ANXA3 (Annexin), Macaca mulatta [F6Z8Y2]

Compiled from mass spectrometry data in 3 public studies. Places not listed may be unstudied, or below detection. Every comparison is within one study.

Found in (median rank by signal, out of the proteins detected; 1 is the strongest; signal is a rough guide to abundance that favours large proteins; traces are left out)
• lung [#130 of 6200 (1 study)]
• aortic arch [#330 of 4800 (1 study)]
• thyroid gland [#500 of 5000 (1 study)]
• carotid artery [#570 of 4500 (1 study)]
• seminal plasma [#380 of 1600 (1 study)]
• spleen [#950 of 6400 (1 study)]
• pancreas [#880 of 5300 (1 study)]
• fallopian tube [#1200 of 6400 (1 study)]
• stomach [#1400 of 6600 (1 study)]
• heart [#1000 of 3300 (1 study)]
• uterus [#1200 of 4800 (1 study)]
• femoral vein [#1000 of 3300 (1 study)]
• ovary [#1400 of 4400 (1 study)]
• thymus [#2100 of 6800 (1 study)]
• skin of back [#2000 of 5300 (1 study)]
• femoral artery [#1700 of 3500 (1 study)]
• ileocecum [#2100 of 5300 (1 study)]
• adrenal gland [#2500 of 7100 (1 study)]
• duodenum [#2300 of 5900 (1 study)]
• cecum [#2500 of 6500 (1 study)]
• hypothalamus [#2500 of 6100 (1 study)]
• facial skin [#2100 of 3400 (1 study)]
• frontal pole [#2900 of 6000 (1 study)]
• kidney [#2800 of 5900 (1 study)]
• supramarginal gyrus [#3100 of 6200 (1 study)]
• hippocampus [#3300 of 5800 (1 study)]
• superior temporal gyrus [#3600 of 6000 (1 study)]
• pituitary gland [#5000 of 7200 (1 study)]

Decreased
• gestation day 135 vs day 85 — albumin-depleted amniotic fluid from pregnant rhesus macaques — 1.5-fold (n=7)